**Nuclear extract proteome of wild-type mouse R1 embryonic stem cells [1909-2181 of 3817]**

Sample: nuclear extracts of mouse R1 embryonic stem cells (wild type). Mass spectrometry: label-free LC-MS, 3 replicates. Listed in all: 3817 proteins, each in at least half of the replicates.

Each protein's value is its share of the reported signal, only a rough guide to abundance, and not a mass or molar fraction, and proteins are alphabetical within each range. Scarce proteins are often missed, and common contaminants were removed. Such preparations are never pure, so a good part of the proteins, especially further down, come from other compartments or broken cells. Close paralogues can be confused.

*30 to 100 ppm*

| symbol | accession | description |
| --- | --- | --- |
| Aars1 | Q8BGQ7 | Alanine--tRNA ligase, cytoplasmic |
| Abcc4 | E9Q236 | ATP-binding cassette sub-family C member 4 |
| Abhd12 | Q99LR1 | Lysophosphatidylserine lipase ABHD12 |
| Abi1 | Q8CBW3 | Abl interactor 1 |
| Abraxas1 | Q8BPZ8 | BRCA1-A complex subunit Abraxas 1 |
| Acot8 | P58137 | Acyl-coenzyme A thioesterase 8 |
| Actr6 | Q9D864 | Actin-related protein 6 |
| Ahcy | P50247 | Adenosylhomocysteinase |
| Ap2s1 | P62743 | AP-2 complex subunit sigma |
| Arf5 | P84084 | ADP-ribosylation factor 5 |
| Arf6 | P62331 | ADP-ribosylation factor 6 |
| Arhgef2 | Q60875 | Rho guanine nucleotide exchange factor 2 |
| Arid4b | A2CG63 | AT-rich interactive domain-containing protein 4B |
| Arrb2 | Q91YI4 | Beta-arrestin-2 |
| Asf1a | Q9CQE6 | Histone chaperone ASF1A |
| Atf2 | P16951 | Cyclic AMP-dependent transcription factor ATF-2 |
| Atp6v1b2 | P62814 | V-type proton ATPase subunit B, brain isoform |
| Aurkc | O88445 | Aurora kinase C |
| Bcap31 | Q61335 | B-cell receptor-associated protein 31 |
| Bri3bp | Q8BXV2 | BRI3-binding protein |
| Btaf1 | E9QAE3 | B-TFIID TATA-box binding protein associated factor 1 |
| Cabin1 | G3X8Q1 | Calcineurin-binding protein cabin-1 |
| Ccdc12 | Q8R344 | Coiled-coil domain-containing protein 12 |
| Ccnb2 | P30276 | G2/mitotic-specific cyclin-B2 |
| Cd2ap | Q9JLQ0 | CD2-associated protein |
| Cdca5 | Q9CPY3 | Sororin |
| Cenpu | Q8C4M7 | Centromere protein U |
| Chd1 | P40201 | Chromodomain-helicase-DNA-binding protein 1 |
| Chd6 | A3KFM7 | Chromodomain-helicase-DNA-binding protein 6 |
| Chmp1b1/Chmp1b2 | Q99LU0 | Charged multivesicular body protein 1B1 |
| Chtf18 | Q8BIW9 | Chromosome transmission fidelity protein 18 homolog |
| Clasrp | Q8CFC7 | CLK4-associating serine/arginine rich protein |
| Clk1 | P22518 | Dual specificity protein kinase CLK1 |
| Clk3 | O35492 | Dual specificity protein kinase CLK3 |
| Clpp | O88696 | ATP-dependent Clp protease proteolytic subunit, mitochondrial |
| Cmss1 | Q9CZT6 | Protein CMSS1 |
| Cops3 | O88543 | COP9 signalosome complex subunit 3 |
| Csnk1d | Q9DC28 | Casein kinase I isoform delta |
| Csrp1 | P97315 | Cysteine and glycine-rich protein 1 |
| Ctsd | P18242 | Cathepsin D |
| Cul5 | Q9D5V5 | Cullin-5 |
| Custos | Q3UY34 | Protein CUSTOS |
| Dag1 | Q62165 | Dystroglycan 1 |
| Ddx10 | Q80Y44 | Probable ATP-dependent RNA helicase DDX10 |
| Ddx55 | Q6ZPL9 | ATP-dependent RNA helicase DDX55 |
| Dhcr7 | O88455 | 7-dehydrocholesterol reductase |
| Dhtkd1 | A2ATU0 | 2-oxoadipate dehydrogenase complex component E1 |
| Dmtn | Q9WV69 | Dematin |
| Dnajb1 | Q9QYJ3 | DnaJ homolog subfamily B member 1 |
| Dnmt3l | Q9CWR8 | DNA (cytosine-5)-methyltransferase 3-like |
| Dnttip1 | Q99LB0 | Deoxynucleotidyltransferase terminal-interacting protein 1 |
| Dot1l | Q6XZL8 | Histone-lysine N-methyltransferase, H3 lysine-79 specific |
| Dpm1 | O70152 | Dolichol-phosphate mannosyltransferase subunit 1 |
| Dpm3 | Q9D1Q4 | Dolichol-phosphate mannosyltransferase subunit 3 |
| Drosha | Q5HZJ0 | Ribonuclease 3 |
| Ech1 | O35459 | Delta(3,5)-Delta(2,4)-dienoyl-CoA isomerase, mitochondrial |
| Eci1 | P42125 | Enoyl-CoA delta isomerase 1, mitochondrial |
| Ect2 | Q07139 | Protein ECT2 |
| Ehhadh | Q9DBM2 | Peroxisomal bifunctional enzyme |
| Eif1ax | Q8BMJ3 | Eukaryotic translation initiation factor 1A, X-chromosomal |
| Eif2s3y | Q9Z0N2 | Eukaryotic translation initiation factor 2 subunit 3, Y-linked |
| Eif3i | Q9QZD9 | Eukaryotic translation initiation factor 3 subunit I |
| Elf3 | Q3UPW2 | ETS-related transcription factor Elf-3 |
| Eprs1 | Q8CGC7 | Bifunctional glutamate/proline--tRNA ligase |
| Eral1 | Q9CZU4 | GTPase Era, mitochondrial |
| Erf | P70459 | ETS domain-containing transcription factor ERF |
| Exoc1 | Q8R3S6 | Exocyst complex component 1 |
| Fads1 | Q920L1 | Acyl-CoA (8-3)-desaturase |
| Fam32a | Q9CR80 | Protein FAM32A |
| Fastkd2 | Q922E6 | FAST kinase domain-containing protein 2, mitochondrial |
| Fech | P22315 | Ferrochelatase, mitochondrial |
| Fkbp10 | Q61576 | Peptidyl-prolyl cis-trans isomerase FKBP10 |
| Fkbp2 | P45878 | Peptidyl-prolyl cis-trans isomerase FKBP2 |
| Foxk1 | P42128 | Forkhead box protein K1 |
| Fundc2 | Q9D6K8 | FUN14 domain-containing protein 2 |
| Fyttd1 | Q91Z49 | UAP56-interacting factor |
| Gatad1 | Q920S3 | GATA zinc finger domain-containing protein 1 |
| Gle1 | Q8R322 | mRNA export factor GLE1 |
| Gm17067 | E9Q6S4 | Predicted gene 17067 |
| Gnas | P63094 | Guanine nucleotide-binding protein G(s) subunit alpha isoforms short |
| Gpkow | Q56A08 | G-patch domain and KOW motifs-containing protein |
| Grk6 | O70293 | G protein-coupled receptor kinase 6 |
| Gtf2h3 | Q8VD76 | General transcription factor IIH subunit 3 |
| Hccs | P53702 | Holocytochrome c-type synthase |
| Hmgn1 | P18608 | Non-histone chromosomal protein HMG-14 |
| Hnrnph3 | D3YWT1 | Heterogeneous nuclear ribonucleoprotein H3 |
| Hp1bp3 | Q3TEA8 | Heterochromatin protein 1-binding protein 3 |
| Htra2 | Q9JIY5 | Serine protease HTRA2, mitochondrial |
| Ifitm3 | Q9CQW9 | Interferon-induced transmembrane protein 3 |
| Ing1 | Q9QXV3 | Inhibitor of growth protein 1 |
| Ino80d | Q66JY2 | INO80 complex subunit D |
| Itga5 | P11688 | Integrin alpha-5 |
| Itsn2 | Q9Z0R6 | Intersectin-2 |
| Jagn1 | Q5XKN4 | Protein jagunal homolog 1 |
| Kat14 | Q8CID0 | Cysteine-rich protein 2-binding protein |
| Kdm4b | Q91VY5 | Lysine-specific demethylase 4B |
| Khdrbs3 | Q9R226 | KH domain-containing, RNA-binding, signal transduction-associated protein 3 |
| Klf13 | Q9JJZ6 | Krueppel-like factor 13 |
| Klf16 | P58334 | Krueppel-like factor 16 |
| Klf8 | Q8BLM0 | Krueppel-like factor 8 |
| Kmt2a | P55200 | Histone-lysine N-methyltransferase 2A |
| Kpna1 | Q60960 | Importin subunit alpha-5 |
| Lamp1 | P11438 | Lysosome-associated membrane glycoprotein 1 |
| Lias | Q99M04 | Lipoyl synthase, mitochondrial |
| Llph | Q9D945 | Protein LLP homolog |
| Lmo7 | E9PYF4 | LIM domain only 7 |
| Lrrc47 | Q505F5 | Leucine-rich repeat-containing protein 47 |
| Lss | Q8BLN5 | Lanosterol synthase |
| M6pr | P24668 | Cation-dependent mannose-6-phosphate receptor |
| Mad2l1bp | Q9DCX1 | MAD2L1-binding protein |
| Mark2 | Q05512 | Serine/threonine-protein kinase MARK2 |
| Mbip | Q99LQ1 | MAP3K12-binding inhibitory protein 1 |
| Mbtd1 | Q6P5G3 | MBT domain-containing protein 1 |
| Mcat | Q8R3F5 | Malonyl-CoA-acyl carrier protein transacylase, mitochondrial |
| Mcm10 | Q0VBD2 | Protein MCM10 homolog |
| Mcph1 | Q7TT79 | Microcephalin |
| Med26 | Q7TN02 | Mediator of RNA polymerase II transcription subunit 26 |
| Melk | Q61846 | Maternal embryonic leucine zipper kinase |
| Mest | Q07646 | Mesoderm-specific transcript protein |
| mKIAA0687 | Q6ZQ68 | non-specific serine/threonine protein kinase |
| Mllt1 | Q9ERL0 | Btk-PH-domain binding protein |
| Mov10 | P23249 | Putative helicase MOV-10 |
| Mrpl10 | Q3TBW2 | Large ribosomal subunit protein uL10m |
| Mrpl11 | Q9CQF0 | Large ribosomal subunit protein uL11m |
| Mrpl15 | Q9CPR5 | Large ribosomal subunit protein uL15m |
| Mrpl19 | Q9D338 | Large ribosomal subunit protein bL19m |
| Mrpl2 | Q9D773 | Large ribosomal subunit protein uL2m |
| Mrpl21 | Q9D1N9 | Large ribosomal subunit protein bL21m |
| Mrpl23 | O35972 | Large ribosomal subunit protein uL23m |
| Mrpl4 | Q9DCU6 | Large ribosomal subunit protein uL4m |
| Mrpl46 | Q9EQI8 | Large ribosomal subunit protein mL46 |
| Mrpl47 | Q8K2Y7 | Large ribosomal subunit protein uL29m |
| Mrpl49 | Q9CQ40 | Large ribosomal subunit protein mL49 |
| Mrps10 | Q80ZK0 | Small ribosomal subunit protein uS10m |
| Mrps2 | Q924T2 | Small ribosomal subunit protein uS2m |
| Mrps25 | Q9D125 | Small ribosomal subunit protein mS25 |
| Mrps28 | Q9CY16 | Small ribosomal subunit protein bS1m |
| Mrps30 | Q9D0G0 | Large ribosomal subunit protein mL65 |
| Mrps34 | Q9JIK9 | Small ribosomal subunit protein mS34 |
| Mrps6 | P58064 | Small ribosomal subunit protein bS6m |
| Msantd3 | Q9CR78 | Myb/SANT-like DNA-binding domain-containing protein 3 |
| Mtatp6 | P00848 | ATP synthase F(0) complex subunit a |
| Mtdh | Q80WJ7 | Protein LYRIC |
| Mtpap | Q9D0D3 | Poly(A) RNA polymerase, mitochondrial |
| Myo18a | Q9JMH9 | Unconventional myosin-XVIIIa |
| Mysm1 | Q69Z66 | Deubiquitinase MYSM1 |
| Nars1 | Q8BP47 | Asparagine--tRNA ligase, cytoplasmic |
| Ncbp2 | Q9CQ49 | Nuclear cap-binding protein subunit 2 |
| Ncln | Q8VCM8 | BOS complex subunit NCLN |
| Ndufa10 | Q99LC3 | NADH dehydrogenase [ubiquinone] 1 alpha subcomplex subunit 10, mitochondrial |
| Ndufa8 | Q9DCJ5 | NADH dehydrogenase [ubiquinone] 1 alpha subcomplex subunit 8 |
| Ndufs4 | Q9CXZ1 | NADH dehydrogenase [ubiquinone] iron-sulfur protein 4, mitochondrial |
| Ndufv2 | Q9D6J6 | NADH dehydrogenase [ubiquinone] flavoprotein 2, mitochondrial |
| Nedd4 | P46935 | E3 ubiquitin-protein ligase NEDD4 |
| Nfya | P23708 | Nuclear transcription factor Y subunit alpha |
| Nkrf | Q8BY02 | NF-kappa-B-repressing factor |
| Nmt1 | O70310 | Glycylpeptide N-tetradecanoyltransferase 1 |
| Nop53 | Q8BK35 | Ribosome biogenesis protein NOP53 |
| Nova2 | A0A1W2P872 | RNA-binding protein Nova-2 |
| Nploc4 | P60670 | Nuclear protein localization protein 4 homolog |
| Nr0b1 | Q61066 | Nuclear receptor subfamily 0 group B member 1 |
| Nrde2 | Q80XC6 | Nuclear exosome regulator NRDE2 |
| Nsrp1 | Q5NCR9 | Nuclear speckle splicing regulatory protein 1 |
| Nt5dc2 | Q91X76 | 5'-nucleotidase domain containing 2 |
| Ntmt1 | Q8R2U4 | N-terminal Xaa-Pro-Lys N-methyltransferase 1 |
| Nufip2 | Q5F2E7 | FMR1-interacting protein NUFIP2 |
| Nutf2 | P61971 | Nuclear transport factor 2 |
| Ociad1 | Q9CRD0 | OCIA domain-containing protein 1 |
| Pawr | Q925B0 | PRKC apoptosis WT1 regulator protein |
| Pcgf2 | P23798 | Polycomb group RING finger protein 2 |
| Pdap1 | Q3UHX2 | 28 kDa heat- and acid-stable phosphoprotein |
| Pdk1 | Q8BFP9 | [Pyruvate dehydrogenase (acetyl-transferring)] kinase isozyme 1, mitochondrial |
| Pdk3 | Q922H2 | [Pyruvate dehydrogenase (acetyl-transferring)] kinase isozyme 3, mitochondrial |
| Pdlim7 | Q3TJD7 | PDZ and LIM domain protein 7 |
| Pfkl | P12382 | ATP-dependent 6-phosphofructokinase, liver type |
| Phf10 | Q9D8M7 | PHD finger protein 10 |
| Phf11 | A6H5X4 | PHD finger protein 11 |
| Pip4k2c | Q91XU3 | Phosphatidylinositol 5-phosphate 4-kinase type-2 gamma |
| Plaa | P27612 | Phospholipase A-2-activating protein |
| Plxnb2 | B2RXS4 | Plexin-B2 |
| Poldip2 | Q91VA6 | Polymerase delta-interacting protein 2 |
| Polr1h | Q791N7 | DNA-directed RNA polymerase I subunit RPA12 |
| Polr2i | P60898 | DNA-directed RNA polymerase II subunit RPB9 |
| Polr2l | P62876 | DNA-directed RNA polymerases I, II, and III subunit RPABC5 |
| Pop7 | Q9DCH2 | Ribonuclease P protein subunit p20 |
| Ppic | P30412 | Peptidyl-prolyl cis-trans isomerase C |
| Ppid | Q9CR16 | Peptidyl-prolyl cis-trans isomerase D |
| Ppil3 | Q9D6L8 | Peptidyl-prolyl cis-trans isomerase-like 3 |
| Proser1 | Q5PRE5 | Proline and serine-rich protein 1 |
| Prrc2c | Q3TLH4 | Protein PRRC2C |
| Psma6 | Q9QUM9 | Proteasome subunit alpha type-6 |
| Psmd2 | Q8VDM4 | 26S proteasome non-ATPase regulatory subunit 2 |
| Ptpn1 | P35821 | Tyrosine-protein phosphatase non-receptor type 1 |
| Q9D937 | Q9D937 | Uncharacterized protein C11orf98 homolog |
| Rab14 | Q91V41 | Ras-related protein Rab-14 |
| Ralb | Q9JIW9 | Ras-related protein Ral-B |
| Rarg | P18911 | Retinoic acid receptor gamma |
| Rbm12b2 | Q66JV4 | RNA-binding protein 12B-B |
| Rbm15b | Q6PHZ5 | Putative RNA-binding protein 15B |
| Rfx2 | P48379 | DNA-binding protein RFX2 |
| Rlim | Q9WTV7 | E3 ubiquitin-protein ligase RLIM |
| Rnaseh2b | Q80ZV0 | Ribonuclease H2 subunit B |
| Rnmt | Q9D0L8 | mRNA cap guanine-N(7) methyltransferase |
| Rpl39 | P62892 | Large ribosomal subunit protein eL39 |
| Rps26 | P62855 | Small ribosomal subunit protein eS26 |
| Rps6ka1 | P18653 | Ribosomal protein S6 kinase alpha-1 |
| Rrn3 | B2RS91 | RNA polymerase I-specific transcription initiation factor RRN3 |
| Rrp1 | P56183 | Ribosomal RNA processing protein 1 homolog A |
| Rrp8 | Q9DB85 | Ribosomal RNA-processing protein 8 |
| Rsbn1l | D3Z0K6 | Round spermatid basic protein 1-like |
| Rsrc1 | Q9DBU6 | Serine/Arginine-related protein 53 |
| Rtf2 | Q99K95 | Replication termination factor 2 |
| Rtn4 | Q99P72 | Reticulon-4 |
| Sart3 | Q9JLI8 | Spliceosome associated factor 3, U4/U6 recycling protein |
| Scd2 | P13011 | Stearoyl-CoA desaturase 2 |
| Scp2 | P32020 | Sterol carrier protein 2 |
| Sdf2l1 | Q9ESP1 | Stromal cell-derived factor 2-like protein 1 |
| Sec61g | P60060 | Protein transport protein Sec61 subunit gamma |
| Slc1a5 | P51912 | Neutral amino acid transporter B(0) |
| Slc7a1 | Q09143 | High affinity cationic amino acid transporter 1 |
| Smad2 | Q62432 | Mothers against decapentaplegic homolog 2 |
| Smarcal1 | Q8BJL0 | SWI/SNF-related matrix-associated actin-dependent regulator of chromatin subfamily A-like protein 1 |
| Snrnp27 | Q8K194 | U4/U6.U5 small nuclear ribonucleoprotein 27 kDa protein |
| Snx2 | Q9CWK8 | Sorting nexin-2 |
| Snx5 | Q9D8U8 | Sorting nexin-5 |
| Srpk1 | O70551 | SRSF protein kinase 1 |
| Stat3 | P42227 | Signal transducer and activator of transcription 3 |
| Stk24 | Q99KH8 | Serine/threonine-protein kinase 24 |
| Stt3b | Q3TDQ1 | Dolichyl-diphosphooligosaccharide--protein glycosyltransferase subunit STT3B |
| Surf6 | P70279 | Surfeit locus protein 6 |
| Syf2 | Q9D198 | Pre-mRNA-splicing factor SYF2 |
| Tada2a | Q8CHV6 | Transcriptional adapter 2-alpha |
| Taf12 | Q8VE65 | Transcription initiation factor TFIID subunit 12 |
| Taf1c | Q6PDZ2 | TATA box-binding protein-associated factor RNA polymerase I subunit C |
| Tbc1d10b | Q8BHL3 | TBC1 domain family member 10B |
| Tead1 | P30051 | Transcriptional enhancer factor TEF-1 |
| Tefm | Q5SSK3 | Transcription elongation factor, mitochondrial |
| Tent4b | Q68ED3 | Terminal nucleotidyltransferase 4B |
| Timm44 | O35857 | Mitochondrial import inner membrane translocase subunit TIM44 |
| Timm9 | Q9WV98 | Mitochondrial import inner membrane translocase subunit Tim9 |
| Tlk1 | Q8C0V0 | Serine/threonine-protein kinase tousled-like 1 |
| Tmed9 | Q99KF1 | Transmembrane emp24 domain-containing protein 9 |
| Top3a | O70157 | DNA topoisomerase 3-alpha |
| Tp53 | P02340 | Cellular tumor antigen p53 |
| Trim24 | Q64127 | Transcription intermediary factor 1-alpha |
| Trim71 | Q1PSW8 | E3 ubiquitin-protein ligase TRIM71 |
| Trmt2a | Q8BNV1 | tRNA (uracil-5-)-methyltransferase homolog A |
| Trp53bp1 | Q3UG49 | Uncharacterized protein |
| Ttn | A2ASS6 | Titin |
| Tubg1/Tubg2 | P83887 | Tubulin gamma-1 chain |
| Uba1 | Q02053 | Ubiquitin-like modifier-activating enzyme 1 |
| Ubap2 | Q91VX2 | Ubiquitin-associated protein 2 |
| Ubxn4 | Q8VCH8 | UBX domain-containing protein 4 |
| Uimc1 | Q5U5Q9 | BRCA1-A complex subunit RAP80 |
| Upp1 | P52624 | Uridine phosphorylase 1 |
| Usp1 | Q8BJQ2 | Ubiquitin carboxyl-terminal hydrolase 1 |
| Usp3 | Q91W36 | Ubiquitin carboxyl-terminal hydrolase 3 |
| Utp3 | Q9JI13 | Something about silencing protein 10 |
| Vma22 | Q8VE99 | Vacuolar ATPase assembly protein VMA22 |
| Vps25 | Q9CQ80 | Vacuolar protein-sorting-associated protein 25 |
| Wac | Q924H7 | WW domain-containing adapter protein with coiled-coil |
| Wdr12 | Q9JJA4 | Ribosome biogenesis protein WDR12 |
| Xpnpep3 | B7ZMP1 | Xaa-Pro aminopeptidase 3 |
| Yes1 | Q04736 | Tyrosine-protein kinase Yes |
| Yju2 | Q9D6J3 | Splicing factor YJU2 |
| Zfc3h1 | B2RT41 | Zinc finger, C3H1-type containing |
| Zfp42 | P22227 | Zinc finger protein 42 |
| Zfp646 | Q6NV66 | Zinc finger protein 646 |
| Zmpste24 | Q80W54 | CAAX prenyl protease 1 homolog |
| Znf148 | Q61624 | Zinc finger protein 148 |
| Znf326 | O88291 | DBIRD complex subunit ZNF326 |
| Znf48 | Q3US17 | Zinc finger protein 48 |
| Zzz3 | Q6KAQ7 | ZZ-type zinc finger-containing protein 3 |